== Deoxyribose-phosphate aldolase (deoC) in Streptococcus pneumoniae [B2INW0] ==

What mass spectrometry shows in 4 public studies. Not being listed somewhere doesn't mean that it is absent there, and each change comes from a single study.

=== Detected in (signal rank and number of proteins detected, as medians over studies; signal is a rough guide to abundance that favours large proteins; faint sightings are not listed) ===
cultured cells; rank 310 of 1100 (4 studies, 180 to 430)

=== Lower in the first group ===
cultures of Streptococcus pneumoniae strain 4559; RPMI with glucose vs serum: 1.9-fold (n=6)
cultures of Streptococcus pneumoniae strain 4559; RPMI with galactose vs serum: 1.7-fold (n=6)